**Drosophila melanogaster Dmel\CG10376, SD03870p**

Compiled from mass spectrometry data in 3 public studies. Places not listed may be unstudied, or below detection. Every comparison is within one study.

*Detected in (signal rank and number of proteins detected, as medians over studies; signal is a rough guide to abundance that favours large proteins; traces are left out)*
S2R+ cells: rank 1000 of 4200 (1 study)
S2 cells (Drosophila melanogaster with Cricket paralysis virus): rank 910 of 1400 (1 study)

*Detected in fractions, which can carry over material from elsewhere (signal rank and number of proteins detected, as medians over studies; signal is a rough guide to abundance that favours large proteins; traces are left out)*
L2-4 cells, cytoplasm: rank 940 of 3300 (1 study)

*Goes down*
Drosophila S2R+ cells | Virilizer knockdown vs lacZ control knockdown | 1.5× (n=4)